Title: PC 18:1_17:2

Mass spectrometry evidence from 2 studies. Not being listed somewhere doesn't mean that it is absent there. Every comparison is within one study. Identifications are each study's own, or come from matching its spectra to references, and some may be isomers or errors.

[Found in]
- U2OS cells (Homo sapiens): 1 study
- mPDAC1 cells (Mus musculus): 1 study
- pancreatic cancer cells (Mus musculus): 1 study

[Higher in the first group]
- tung oil-BSA vs fatty acid-free BSA, cells in TIFM, in mouse mPDAC1 pancreatic cancer cells cultured in TIFM (tumor interstitial fluid medium): 1.6× (n=3)

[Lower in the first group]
- dimerizer (24 h) vs untreated, in human U2OS osteosarcoma cells expressing Dmr-PERK: 1.7× (n=3)